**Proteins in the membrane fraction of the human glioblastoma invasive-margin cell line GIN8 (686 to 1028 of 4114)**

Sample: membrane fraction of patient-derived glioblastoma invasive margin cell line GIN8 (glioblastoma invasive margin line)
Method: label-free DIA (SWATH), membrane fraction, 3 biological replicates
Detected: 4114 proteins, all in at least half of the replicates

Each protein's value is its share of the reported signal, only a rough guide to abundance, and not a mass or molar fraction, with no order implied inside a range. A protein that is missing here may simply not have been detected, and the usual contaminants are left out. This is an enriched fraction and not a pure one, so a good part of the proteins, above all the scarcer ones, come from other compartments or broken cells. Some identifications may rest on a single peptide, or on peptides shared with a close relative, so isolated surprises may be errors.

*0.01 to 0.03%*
gene,accession,name,known_location
ABCB7,O75027,"Iron-sulfur clusters transporter ABCB7, mitochondrial",mitochondrion
ABCD3,P28288,ATP-binding cassette sub-family D member 3,peroxisome
ABCF2,Q9UG63,ATP-binding cassette sub-family F member 2,
ABHD12,Q8N2K0,Lysophosphatidylserine lipase ABHD12,endoplasmic reticulum
ACO2,Q99798,"Aconitate hydratase, mitochondrial",mitochondrion
ACOT13,Q9NPJ3,Acyl-coenzyme A thioesterase 13,cytoplasm and cytosol
ACOT7,O00154,Cytosolic acyl coenzyme A thioester hydrolase,cytoplasm and cytosol
ACOT9,Q9Y305,"Acyl-coenzyme A thioesterase 9, mitochondrial",mitochondrion
ACP2,P11117,Lysosomal acid phosphatase,lysosome
ACSL1,P33121,Long-chain-fatty-acid--CoA ligase 1,mitochondrion and peroxisome
ACSL3,O95573,Fatty acid CoA ligase Acsl3,mitochondrion and peroxisome
ADH5,P11766,Alcohol dehydrogenase class-3,cytoplasm
AGPAT3,Q9NRZ7,1-acyl-sn-glycerol-3-phosphate acyltransferase gamma,endoplasmic reticulum and nucleus
AIFM1,O95831,"Apoptosis-inducing factor 1, mitochondrial",mitochondrion and cytoplasm
AK2,P54819,"Adenylate kinase 2, mitochondrial",mitochondrion
ALDOC,P09972,Fructose-bisphosphate aldolase C,
ALYREF,Q86V81,THO complex subunit 4,nucleus and cytoplasm
ANLN,Q9NQW6,Anillin,nucleus and cytoplasm
ANP32A,P39687,Acidic leucine-rich nuclear phosphoprotein 32 family member A,nucleus and cytoplasm
ANXA7,P20073,Annexin A7,
AP1B1,Q10567,AP-1 complex subunit beta-1,Golgi and cytoplasmic vesicle
AP2B1,P63010,AP-2 complex subunit beta,cell membrane and membrane
APEX1,P27695,DNA repair nuclease/redox regulator APEX1,nucleus and nucleolus
APP,P05067,Amyloid-beta precursor protein,cell membrane and membrane
ARF1,P84077,ADP-ribosylation factor 1,Golgi and synapse
ARF5,P84085,ADP-ribosylation factor 5,Golgi and cytoplasm
ARFGAP3,Q9NP61,ADP-ribosylation factor GTPase-activating protein 3,cytoplasm and Golgi
ARPC1B,O15143,Actin-related protein 2/3 complex subunit 1B,cytoplasm and cytoskeleton
ASAH1,Q13510,Acid ceramidase,lysosome and secreted
ATAD1,Q8NBU5,Outer mitochondrial transmembrane helix translocase,mitochondrion and peroxisome
ATP5F1E/ATP5F1EP2,P56381,"ATP synthase F(1) complex subunit epsilon, mitochondrial",mitochondrion
ATP5ME,P56385,"ATP synthase F(0) complex subunit e, mitochondrial",mitochondrion
ATP5MK,Q96IX5,"ATP synthase F(0) complex subunit k, mitochondrial",mitochondrion
ATP5PD,O75947,"ATP synthase peripheral stalk subunit d, mitochondrial",mitochondrion
ATP6V0C,P27449,V-type proton ATPase 16 kDa proteolipid subunit c,cytoplasmic vesicle and clathrin-coated vesicle membrane
ATP6V1A,P38606,V-type proton ATPase catalytic subunit A,cytoplasm and cytosol
BAG2,O95816,BAG family molecular chaperone regulator 2,
BAIAP2,Q9UQB8,BAR/IMD domain-containing adapter protein 2,cytoplasm and membrane
BTF3,P20290,Transcription factor BTF3,cytoplasm and nucleus
C11orf68,Q9H3H3,UPF0696 protein C11orf68,
CADM1,Q9BY67,Cell adhesion molecule 1,cell membrane and synapse
CAPN1,P07384,Calpain-1 catalytic subunit,cytoplasm and cell membrane
CAPN2,P17655,Calpain-2 catalytic subunit,cytoplasm and cell membrane
CAPNS1,P04632,Calpain small subunit 1,cytoplasm and cell membrane
CAT,P04040,Catalase,peroxisome
CCDC71,Q8IV32,Coiled-coil domain-containing protein 71,
CD276,Q5ZPR3,CD276 antigen,membrane
CD58,P19256,Lymphocyte function-associated antigen 3,cell membrane
CD81,P60033,CD81 antigen,cell membrane and basolateral cell membrane
CD82,P27701,CD82 antigen,cell membrane and cytoplasmic vesicle
CDC37,Q16543,Hsp90 co-chaperone Cdc37,cytoplasm
CDH11,P55287,Cadherin-11,cell membrane
CDH2,P19022,Cadherin-2,cell membrane and sarcolemma
CEP41,Q9BYV8,Centrosomal protein of 41 kDa,cytoplasm and cytoskeleton
CERS2,Q96G23,Ceramide synthase 2,endoplasmic reticulum
CFL2,Q9Y281,Cofilin-2,nucleus and cytoplasm
CISD2,Q8N5K1,CDGSH iron-sulfur domain-containing protein 2,endoplasmic reticulum and mitochondrion
CLCN7,P51798,H(+)/Cl(-) exchange transporter 7,lysosome
CLINT1,Q14677,Clathrin interactor 1,cytoplasm and perinuclear region
CNPY2,Q9Y2B0,Protein canopy homolog 2,endoplasmic reticulum
COPA,P53621,Coatomer subunit alpha,cytoplasm and Golgi
CPOX,P36551,"Oxygen-dependent coproporphyrinogen-III oxidase, mitochondrial",mitochondrion
CRYZ,Q08257,Quinone oxidoreductase,cytoplasm
CSDE1,O75534,Cold shock domain-containing protein E1,cytoplasm and stress granule
CSRP2,Q16527,Cysteine and glycine-rich protein 2,nucleus
CTSC,P53634,Dipeptidyl peptidase 1,lysosome
CYB5A,P00167,Cytochrome b5,endoplasmic reticulum and microsome membrane
CYB5R1,Q9UHQ9,NADH-cytochrome b5 reductase 1,membrane
DARS1,P14868,"Aspartate--tRNA ligase, cytoplasmic",cytoplasm and cytosol
DARS2,Q6PI48,"Aspartate--tRNA ligase, mitochondrial",mitochondrion
DDAH2,O95865,Putative hydrolase DDAH2,cytoplasm and mitochondrion
DDX1,Q92499,ATP-dependent RNA helicase DDX1,nucleus and cytoplasm
DDX17,Q92841,Probable ATP-dependent RNA helicase DDX17,nucleus and nucleolus
DDX39B,Q13838,Spliceosome RNA helicase DDX39B,nucleus and cytoplasm
DHRS7,Q9Y394,Dehydrogenase/reductase SDR family member 7,endoplasmic reticulum
DLAT,P10515,"Dihydrolipoyllysine-residue acetyltransferase component of pyruvate dehydrogenase complex, mitochondrial",mitochondrion
DLG1,Q12959,Disks large homolog 1,cell membrane and basolateral cell membrane
DNAJB1,P25685,DnaJ homolog subfamily B member 1,cytoplasm and nucleus
DNAJB11,Q9UBS4,DnaJ homolog subfamily B member 11,endoplasmic reticulum
DNM2,P50570,Dynamin-2,cytoplasm and cytoskeleton
DPM1,O60762,Dolichol-phosphate mannosyltransferase subunit 1,endoplasmic reticulum
DPYSL2,Q16555,Dihydropyrimidinase-related protein 2,cytoplasm and cytosol
DST,Q03001,Dystonin,cytoplasm and cytoskeleton
DYNC1H1,Q14204,Cytoplasmic dynein 1 heavy chain 1,cytoplasm and cytoskeleton
ECH1,Q13011,"Delta(3,5)-Delta(2,4)-dienoyl-CoA isomerase, mitochondrial",mitochondrion and peroxisome
ECI2,O75521,Enoyl-CoA delta isomerase 2,mitochondrion and peroxisome
EEA1,Q15075,Early endosome antigen 1,cytoplasm and early endosome membrane
EEFSEC,P57772,Selenocysteine-specific elongation factor,cytoplasm and nucleus
EGFR,P00533,Epidermal growth factor receptor,cell membrane and endoplasmic reticulum
EHD1,Q9H4M9,EH domain-containing protein 1,recycling endosome membrane and early endosome membrane
EHD2,Q9NZN4,EH domain-containing protein 2,cell membrane and membrane
EHD4,Q9H223,EH domain-containing protein 4,early endosome membrane and recycling endosome membrane
EIF2A,Q9BY44,Eukaryotic translation initiation factor 2A,
EIF2S1,P05198,Eukaryotic translation initiation factor 2 subunit 1,cytoplasm and stress granule
EIF2S2,P20042,Eukaryotic translation initiation factor 2 subunit 2,cytoplasm and cytosol
EIF3C,Q99613,Eukaryotic translation initiation factor 3 subunit C,cytoplasm
EIF4G2,P78344,Eukaryotic translation initiation factor 4 gamma 2,
EIF4H,Q15056,Eukaryotic translation initiation factor 4H,cytoplasm and perinuclear region
EIF5,P55010,Eukaryotic translation initiation factor 5,cytoplasm
ELAVL1,Q15717,ELAV-like protein 1,cytoplasm and nucleus
EMP3,P54852,Epithelial membrane protein 3,membrane
ENPP1,P22413,Ectonucleotide pyrophosphatase/phosphodiesterase family member 1,cell membrane and basolateral cell membrane
EPRS1,P07814,Bifunctional glutamate/proline--tRNA ligase,cytoplasm and cytosol
ERAL1,O75616,"GTPase Era, mitochondrial",mitochondrion
ERBIN,Q96RT1,Erbin,cell junction and hemidesmosome
ERGIC1,Q969X5,Endoplasmic reticulum-Golgi intermediate compartment protein 1,endoplasmic reticulum and Golgi
ERGIC2,Q96RQ1,Endoplasmic reticulum-Golgi intermediate compartment protein 2,endoplasmic reticulum and Golgi
ERP44,Q9BS26,Endoplasmic reticulum resident protein 44,endoplasmic reticulum
ETFB,P38117,Electron transfer flavoprotein subunit beta,mitochondrion
EWSR1,Q01844,RNA-binding protein EWS,nucleus and cytoplasm
FAF2,Q96CS3,FAS-associated factor 2,cytoplasm and lipid droplet
FAM3C,Q92520,Protein FAM3C,secreted and cytoplasmic vesicle
FAP,Q12884,Prolyl endopeptidase FAP,cell surface and cell membrane
FARSA,Q9Y285,Phenylalanine--tRNA ligase alpha subunit,cytoplasm
FKBP4,Q02790,Peptidyl-prolyl cis-trans isomerase FKBP4,cytoplasm and cytosol
FKBP8,Q14318,Peptidyl-prolyl cis-trans isomerase FKBP8,mitochondrion
FMNL3,Q8IVF7,Formin-like protein 3,cytoplasm and cell membrane
FN1,P02751,Fibronectin,secreted and extracellular space
FUBP3,Q96I24,Far upstream element-binding protein 3,nucleus
FXR2,P51116,RNA-binding protein FXR2,cytoplasm and cytoplasmic ribonucleoprotein granule
GAA,P10253,Lysosomal alpha-glucosidase,lysosome
GALNT2,Q10471,Polypeptide N-acetylgalactosaminyltransferase 2,Golgi and secreted
GALNT7,Q86SF2,N-acetylgalactosaminyltransferase 7,Golgi
GAPVD1,Q14C86,GTPase-activating protein and VPS9 domain-containing protein 1,membrane and endosome
GARS1,P41250,Glycine--tRNA ligase,cytoplasm and cell projection
GCLM,P48507,Glutamate--cysteine ligase regulatory subunit,
GCN1,Q92616,Stalled ribosome sensor GCN1,cytoplasm
GGH,Q92820,Gamma-glutamyl hydrolase,secreted and extracellular space
GJA1,P17302,Gap junction alpha-1 protein,cell membrane and cell junction
GLRX3,O76003,Glutaredoxin-3,cytoplasm and cytosol
GPI,P06744,Glucose-6-phosphate isomerase,cytoplasm and secreted
GPNMB,Q14956,Transmembrane glycoprotein NMB,cell membrane and melanosome membrane
GPX1,P07203,Glutathione peroxidase 1,cytoplasm and mitochondrion
GSTK1,Q9Y2Q3,Glutathione S-transferase kappa 1,peroxisome
GTF2I,P78347,General transcription factor II-I,cytoplasm and nucleus
H1-10,Q92522,Histone H1.10,nucleus and chromosome
H2BC26,Q8N257,Histone H2B type 3-B,nucleus and chromosome
HACD2,Q6Y1H2,Very-long-chain (3R)-3-hydroxyacyl-CoA dehydratase 2,endoplasmic reticulum
HACD3,Q9P035,Very-long-chain (3R)-3-hydroxyacyl-CoA dehydratase 3,endoplasmic reticulum
HIBADH,P31937,"3-hydroxyisobutyrate dehydrogenase, mitochondrial",mitochondrion
HIP1,O00291,Huntingtin-interacting protein 1,cytoplasm and nucleus
HLA-H,P01893,"Putative HLA class I histocompatibility antigen, alpha chain H",cell membrane
HNRNPA3,P51991,Heterogeneous nuclear ribonucleoprotein A3,nucleus
HNRNPL,P14866,Heterogeneous nuclear ribonucleoprotein L,nucleus and nucleoplasm
HPCAL1,P37235,Hippocalcin-like protein 1,membrane
HSP90AB2P,Q58FF8,Putative heat shock protein HSP 90-beta 2,cytoplasm
HSPA14,Q0VDF9,Heat shock 70 kDa protein 14,cytoplasm and cytosol
HSPA4,P34932,Heat shock 70 kDa protein 4,cytoplasm
IARS1,P41252,"Isoleucine--tRNA ligase, cytoplasmic",cytoplasm and cytosol
IDH3A,P50213,"Isocitrate dehydrogenase [NAD] subunit alpha, mitochondrial",mitochondrion
IDH3B,O43837,"Isocitrate dehydrogenase [NAD] subunit beta, mitochondrial",mitochondrion
IER3IP1,Q9Y5U9,Immediate early response 3-interacting protein 1,endoplasmic reticulum
IFI16,Q16666,Gamma-interferon-inducible protein 16,nucleus and cytoplasm
IGF2BP2,Q9Y6M1,Insulin-like growth factor 2 mRNA-binding protein 2,nucleus and cytoplasm
IGF2BP3,O00425,Insulin-like growth factor 2 mRNA-binding protein 3,nucleus and cytoplasm
ILVBL,A1L0T0,2-hydroxyacyl-CoA lyase 2,endoplasmic reticulum
IMMT,Q16891,MICOS complex subunit MIC60,mitochondrion
IPO5,O00410,Importin-5,cytoplasm and nucleus
KHDRBS1,Q07666,"KH domain-containing, RNA-binding, signal transduction-associated protein 1",nucleus and cytoplasm
KHDRBS3,O75525,"KH domain-containing, RNA-binding, signal transduction-associated protein 3",nucleus
KPNA2,P52292,Importin subunit alpha-1,cytoplasm and nucleus
KPNB1,Q14974,Importin subunit beta-1,cytoplasm and nucleus
KTN1,Q86UP2,Kinectin,endoplasmic reticulum
LAMC1,P11047,Laminin subunit gamma-1,secreted and extracellular space
LMAN2L,Q9H0V9,VIP36-like protein,endoplasmic reticulum and Golgi
LMF2,Q9BU23,Lipase maturation factor 2,endoplasmic reticulum
LONP1,P36776,"Lon protease homolog, mitochondrial",mitochondrion
LRRC8A,Q8IWT6,Volume-regulated anion channel subunit LRRC8A,cell membrane and lysosome
MACF1,Q9UPN3,"Microtubule-actin cross-linking factor 1, isoforms 1/2/3/4/5",cytoplasm and cytoskeleton
MAGT1,Q9H0U3,Dolichyl-diphosphooligosaccharide--protein glycosyltransferase subunit MAGT1,cell membrane and endoplasmic reticulum
MANF,P55145,Mesencephalic astrocyte-derived neurotrophic factor,secreted and endoplasmic reticulum
MAP1LC3A,Q9H492,Microtubule-associated protein 1 light chain 3 alpha,cytoplasmic vesicle and autophagosome membrane
MAP4K4,O95819,Mitogen-activated protein kinase kinase kinase kinase 4,cytoplasm
MAP7D1,Q3KQU3,MAP7 domain-containing protein 1,cytoplasm and cytoskeleton
MAPRE1,Q15691,Microtubule-associated protein RP/EB family member 1,cytoplasm and cytoskeleton
MBNL2/MBNL1,Q5VZF2,Muscleblind-like protein 2,nucleus and cytoplasm
MET,P08581,Hepatocyte growth factor receptor,membrane and secreted
METAP2,P50579,Methionine aminopeptidase 2,cytoplasm
MIA3,Q5JRA6,Transport and Golgi organization protein 1 homolog,endoplasmic reticulum
MME,P08473,Neprilysin,cell membrane
MRPS23,Q9Y3D9,Small ribosomal subunit protein mS23,mitochondrion
MRPS5,P82675,Small ribosomal subunit protein uS5m,mitochondrion
MVP,Q14764,Major vault protein,cytoplasm and nucleus
MYH10,P35580,Myosin-10,cell projection and lamellipodium
MYO18A,Q92614,Unconventional myosin-XVIIIa,Golgi and cytoplasm
NACA,E9PAV3,"Nascent polypeptide-associated complex subunit alpha, muscle-specific form",cytoplasm and nucleus
NAGK,Q9UJ70,N-acetyl-D-glucosamine kinase,
NAMPT,P43490,Nicotinamide phosphoribosyltransferase,nucleus and cytoplasm
NARS1,O43776,"Asparagine--tRNA ligase, cytoplasmic",cytoplasm
NASP,P49321,Nuclear autoantigenic sperm protein,cytoplasm and nucleus
NCEH1,Q6PIU2,Neutral cholesterol ester hydrolase 1,cell membrane and microsome
NCLN,Q969V3,BOS complex subunit NCLN,endoplasmic reticulum
NDUFA10,O95299,"NADH dehydrogenase [ubiquinone] 1 alpha subcomplex subunit 10, mitochondrial",mitochondrion
NDUFA13,Q9P0J0,NADH dehydrogenase [ubiquinone] 1 alpha subcomplex subunit 13,mitochondrion and nucleus
NDUFA4,O00483,Cytochrome c oxidase subunit NDUFA4,mitochondrion
NDUFB3,O43676,NADH dehydrogenase [ubiquinone] 1 beta subcomplex subunit 3,mitochondrion
NDUFB5,O43674,"NADH dehydrogenase [ubiquinone] 1 beta subcomplex subunit 5, mitochondrial",mitochondrion
NDUFS2,O75306,"NADH dehydrogenase [ubiquinone] iron-sulfur protein 2, mitochondrial",mitochondrion
NIPSNAP2,O75323,Protein NipSnap homolog 2,mitochondrion
NMT1,P30419,Glycylpeptide N-tetradecanoyltransferase 1,cytoplasm and cytosol
NPEPPS,P55786,Puromycin-sensitive aminopeptidase,cytoplasm and cytosol
NRAS,P01111,GTPase NRas,cell membrane and Golgi
NSDHL,Q15738,"Sterol-4-alpha-carboxylate 3-dehydrogenase, decarboxylating",endoplasmic reticulum and lipid droplet
NSF,P46459,Vesicle-fusing ATPase,cytoplasm
NSFL1C,Q9UNZ2,NSFL1 cofactor p47,nucleus and Golgi
NUDC,Q9Y266,Nuclear migration protein nudC,cytoplasm and cytoskeleton
OCIAD1,Q9NX40,OCIA domain-containing protein 1,endosome
OGDH,Q02218,2-oxoglutarate dehydrogenase complex component E1,mitochondrion and nucleus
OLA1,Q9NTK5,Obg-like ATPase 1,cytoplasm and nucleus
OXCT1,P55809,"Succinyl-CoA:3-ketoacid coenzyme A transferase 1, mitochondrial",mitochondrion
PACSIN2,Q9UNF0,Protein kinase C and casein kinase substrate in neurons protein 2,cytoplasm and cytoskeleton
PAFAH1B1,P43034,Platelet-activating factor acetylhydrolase IB subunit beta,cytoplasm and cytoskeleton
PAICS,P22234,Bifunctional phosphoribosylaminoimidazole carboxylase/phosphoribosylaminoimidazole succinocarboxamide synthetase,
PALM2AKAP2,Q9Y2D5,PALM2-AKAP2 fusion protein,apical cell membrane
PARP1,P09874,Poly [ADP-ribose] polymerase 1,chromosome and nucleus
PCMT1,P22061,Protein-L-isoaspartate(D-aspartate) O-methyltransferase,cytoplasm and cytosol
PCYOX1,Q9UHG3,Prenylcysteine oxidase 1,lysosome
PDCD6IP,Q8WUM4,Programmed cell death 6-interacting protein,cytoplasm and cytosol
PDLIM1,O00151,PDZ and LIM domain protein 1,cytoplasm and cytoskeleton
PDLIM7,Q9NR12,PDZ and LIM domain protein 7,cytoplasm and cytoskeleton
PFKP,Q01813,"ATP-dependent 6-phosphofructokinase, platelet type",cytoplasm
PGAM1,P18669,Phosphoglycerate mutase 1,
PGLS,O95336,6-phosphogluconolactonase,cytoplasm
PIGS,Q96S52,GPI-anchor transamidase component PIGS,endoplasmic reticulum
PIGU,Q9H490,GPI-anchor transamidase component PIGU,endoplasmic reticulum
PITRM1,Q5JRX3,"Presequence protease, mitochondrial",mitochondrion
PLOD1,Q02809,"Procollagen-lysine,2-oxoglutarate 5-dioxygenase 1",rough endoplasmic reticulum membrane
PODXL,O00592,Podocalyxin,apical cell membrane and cell projection
PPP1R18,Q6NYC8,Phostensin,cytoplasm and cytoskeleton
PPP1R7,Q15435,Protein phosphatase 1 regulatory subunit 7,nucleus
PPP2CB,P62714,Serine/threonine-protein phosphatase 2A catalytic subunit beta isoform,cytoplasm and nucleus
PPP2R1A,P30153,Serine/threonine-protein phosphatase 2A 65 kDa regulatory subunit A alpha isoform,cytoplasm and nucleus
PRAF2,O60831,PRA1 family protein 2,endosome membrane
PRKACB,P22694,cAMP-dependent protein kinase catalytic subunit beta,cytoplasm and cell membrane
PRNP,P04156,Major prion protein,cell membrane and Golgi
PSMA1,P25786,Proteasome subunit alpha type-1,cytoplasm and nucleus
PSMA3,P25788,Proteasome subunit alpha type-3,cytoplasm and nucleus
PSMA7,O14818,Proteasome subunit alpha type-7,cytoplasm and nucleus
PSMB6,P28072,Proteasome subunit beta type-6,cytoplasm and nucleus
PSMC2,P35998,26S proteasome regulatory subunit 7,cytoplasm
PSMC5,P62195,26S proteasome regulatory subunit 8,cytoplasm and nucleus
PTGFRN,Q9P2B2,Prostaglandin F2 receptor negative regulator,endoplasmic reticulum and Golgi
PTK7,Q13308,Inactive tyrosine-protein kinase 7,membrane and cell junction
PTMS,P20962,Parathymosin,
PTPN1,P18031,Tyrosine-protein phosphatase non-receptor type 1,endoplasmic reticulum
PTPRG,P23470,Receptor-type tyrosine-protein phosphatase gamma,membrane
PYGB,P11216,"Glycogen phosphorylase, brain form",
RAB23,Q9ULC3,Ras-related protein Rab-23,cell membrane and cytoplasm
RAB27A,P51159,Ras-related protein Rab-27A,membrane and melanosome
RAB31,Q13636,Ras-related protein Rab-31,Golgi and early endosome
RAB32,Q13637,Ras-related protein Rab-32,mitochondrion and cytoplasmic vesicle
RAB3B,P20337,Ras-related protein Rab-3B,cell membrane and Golgi
RAB9A,P51151,Ras-related protein Rab-9A,cell membrane and endoplasmic reticulum
RAC2,P15153,Ras-related C3 botulinum toxin substrate 2,cytoplasm
RAD23B,P54727,UV excision repair protein RAD23 homolog B,nucleus and cytoplasm
RANBP1,P43487,Ran-specific GTPase-activating protein,
RARS1,P54136,"Arginine--tRNA ligase, cytoplasmic",cytoplasm and cytosol
RBBP7,Q16576,Histone-binding protein RBBP7,nucleus
RDX,P35241,Radixin,cell membrane and cytoplasm
RER1,O15258,Protein RER1,Golgi
RFTN1,Q14699,Raftlin,cell membrane and cytoplasm
RHEB,Q15382,GTP-binding protein Rheb,endomembrane system and lysosome
RHOG,P84095,Rho-related GTP-binding protein RhoG,cell membrane
RNPEP,Q9H4A4,Aminopeptidase B,secreted
RPL36AL,Q969Q0,Ribosomal protein eL42-like,cytoplasm
RPLP2,P05387,Large ribosomal subunit protein P2,
RRAGC,Q9HB90,Ras-related GTP-binding protein C,cytoplasm and nucleus
RSU1,Q15404,Ras suppressor protein 1,
RTCB,Q9Y3I0,RNA-splicing ligase RtcB homolog,nucleus and cytoplasm
S100A13,Q99584,Protein S100-A13,cytoplasm and secreted
SBDS,Q9Y3A5,Ribosome maturation protein SBDS,cytoplasm and nucleus
SCAMP3,O14828,Secretory carrier-associated membrane protein 3,membrane
SCD,O00767,Stearoyl-CoA desaturase,endoplasmic reticulum
SDHA,P31040,"Succinate dehydrogenase [ubiquinone] flavoprotein subunit, mitochondrial",mitochondrion
SEC23A,Q15436,Protein transport protein Sec23A,cytoplasmic vesicle and copii-coated vesicle membrane
SEC31A,O94979,Protein transport protein Sec31A,cytoplasm and cytoplasmic vesicle
SEC63,Q9UGP8,Translocation protein SEC63 homolog,endoplasmic reticulum
SEPTIN10,Q9P0V9,Septin-10,cytoplasm and cytoskeleton
SH3GLB1,Q9Y371,Endophilin-B1,cytoplasm and Golgi
SLC16A2,P36021,Monocarboxylate transporter 8,cell membrane and apical cell membrane
SLC1A5,Q15758,Neutral amino acid transporter B(0),cell membrane and melanosome
SLC25A1,P53007,"Tricarboxylate transport protein, mitochondrial",mitochondrion
SLC25A20,O43772,Mitochondrial carnitine/acylcarnitine carrier protein,mitochondrion
SLC30A7,Q8NEW0,Zinc transporter 7,Golgi and cytoplasmic vesicle
SLC31A1,O15431,High affinity copper uptake protein 1,cell membrane and early endosome membrane
SLC35B2,Q8TB61,Adenosine 3'-phospho 5'-phosphosulfate transporter 1,Golgi
SMC2,O95347,Structural maintenance of chromosomes protein 2,nucleus and cytoplasm
SMC4,Q9NTJ3,Structural maintenance of chromosomes protein 4,nucleus and cytoplasm
SNRPD3,P62318,Small nuclear ribonucleoprotein Sm D3,cytoplasm and cytosol
SNRPE,P62304,Small nuclear ribonucleoprotein E,cytoplasm and cytosol
SNTB2,Q13425,Beta-2-syntrophin,membrane and cytoplasmic vesicle
SOAT1,P35610,Sterol O-acyltransferase 1,endoplasmic reticulum
SPARC,P09486,SPARC,secreted and extracellular space
SPCS2,Q15005,Signal peptidase complex subunit 2,endoplasmic reticulum
SPCS3,P61009,Signal peptidase complex subunit 3,endoplasmic reticulum
SPTAN1,Q13813,"Spectrin alpha chain, non-erythrocytic 1",cytoplasm and cytoskeleton
SQSTM1,Q13501,Sequestosome-1,cytoplasmic vesicle and autophagosome
SRPRB,Q9Y5M8,Signal recognition particle receptor subunit beta,endoplasmic reticulum
SRSF6,Q13247,Serine/arginine-rich splicing factor 6,nucleus
SSR3,Q9UNL2,Translocon-associated protein subunit gamma,endoplasmic reticulum
STAM2,O75886,Signal transducing adapter molecule 2,cytoplasm and early endosome membrane
STK24,Q9Y6E0,Serine/threonine-protein kinase 24,cytoplasm and nucleus
STRAP,Q9Y3F4,Serine-threonine kinase receptor-associated protein,cytoplasm and nucleus
STT3B,Q8TCJ2,Dolichyl-diphosphooligosaccharide--protein glycosyltransferase subunit STT3B,endoplasmic reticulum
STX12,Q86Y82,Syntaxin-12,endosome membrane and Golgi
STXBP3,O00186,Syntaxin-binding protein 3,cytoplasm and cytosol
SUB1,P53999,Activated RNA polymerase II transcriptional coactivator p15,nucleus
SUCLG1,P53597,"Succinate--CoA ligase [ADP/GDP-forming] subunit alpha, mitochondrial",mitochondrion
TARS1,P26639,"Threonine--tRNA ligase 1, cytoplasmic",cytoplasm
TBCD,Q9BTW9,Tubulin-specific chaperone D,cell junction and tight junction
TICAM2,Q86XR7,TIR domain-containing adapter molecule 2,cytoplasm and Golgi
TIMM23,O14925,Mitochondrial import inner membrane translocase subunit Tim23,mitochondrion
TIMM44,O43615,Mitochondrial import inner membrane translocase subunit TIM44,mitochondrion
TM9SF1,O15321,Transmembrane 9 superfamily member 1,lysosome and cytoplasmic vesicle
TM9SF3,Q9HD45,Transmembrane 9 superfamily member 3,membrane
TMA7,Q9Y2S6,Translation machinery-associated protein 7,
TMED2,Q15363,Transmembrane emp24 domain-containing protein 2,cytoplasmic vesicle membrane and cytoplasmic vesicle
TMED4,Q7Z7H5,Transmembrane emp24 domain-containing protein 4,endoplasmic reticulum
TMEM109,Q9BVC6,Voltage-gated monoatomic cation channel TMEM109,nucleus and endoplasmic reticulum
TMEM205,Q6UW68,Transmembrane protein 205,membrane
TMEM97,Q5BJF2,Sigma intracellular receptor 2,rough endoplasmic reticulum membrane and nucleus
TOMM40,O96008,Mitochondrial import receptor subunit TOM40 homolog,mitochondrion
TOMM70,O94826,Mitochondrial import receptor subunit TOM70,mitochondrion
TOP1,P11387,DNA topoisomerase 1,nucleus and nucleolus
TP53I11,O14683,Tumor protein p53-inducible protein 11,membrane
TRAP1,Q12931,"Heat shock protein 75 kDa, mitochondrial",mitochondrion
TRIM25,Q14258,E3 ubiquitin/ISG15 ligase TRIM25,cytoplasm and stress granule
TSFM,P43897,"Elongation factor Ts, mitochondrial",mitochondrion
TTYH3,Q9C0H2,Protein tweety homolog 3,cell membrane
TUBGCP2,Q9BSJ2,Gamma-tubulin complex component 2,cytoplasm and cytoskeleton
TXLNA,P40222,Alpha-taxilin,
UBAP2L,Q14157,Ubiquitin-associated protein 2-like,nucleus and chromosome
UBE2D3,P61077,Ubiquitin-conjugating enzyme E2 D3,cell membrane and endosome membrane
UBE2H,P62256,Ubiquitin-conjugating enzyme E2 H,
UQCR10,Q9UDW1,Cytochrome b-c1 complex subunit 9,mitochondrion
UQCRC2,P22695,"Cytochrome b-c1 complex subunit 2, mitochondrial",mitochondrion
VAMP2,P63027,Vesicle-associated membrane protein 2,cytoplasmic vesicle and secretory vesicle
VAPB,O95292,Vesicle-associated membrane protein-associated protein B/C,endoplasmic reticulum
VCL,P18206,Vinculin,cell membrane and cell junction
VPS35,Q96QK1,Vacuolar protein sorting-associated protein 35,cytoplasm and membrane
YES1,P07947,Tyrosine-protein kinase Yes,cell membrane and cytoplasm
YME1L1,Q96TA2,ATP-dependent zinc metalloprotease YME1L1,mitochondrion
YTHDF2,Q9Y5A9,YTH domain-containing family protein 2,cytoplasm and cytosol